## BT_3991, Putative alpha-1,2-mannosidase, Bacteroides thetaiotaomicron

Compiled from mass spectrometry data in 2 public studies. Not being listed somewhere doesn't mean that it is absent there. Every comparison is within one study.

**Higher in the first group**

* egg-white protein vs glucose as sole carbon source [Bacteroides thetaiotaomicron VPI-5482 cultures in minimal medium]: quantified only in Egg white (n=3)
* soy protein vs glucose as sole carbon source [Bacteroides thetaiotaomicron VPI-5482 cultures in minimal medium]: quantified only in Soy protein (n=3)
* egg-white protein vs yeast protein as sole carbon source [Bacteroides thetaiotaomicron VPI-5482 cultures in minimal medium]: 4.5x (n=4)
* rokA (glucokinase) deletion vs wild type [whole cells of Bacteroides thetaiotaomicron VPI-5482]: 1.6x (n=5)

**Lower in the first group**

* BT1221 (G6PDH) deletion vs wild type [whole cells of Bacteroides thetaiotaomicron VPI-5482]: 1.7x (n=6)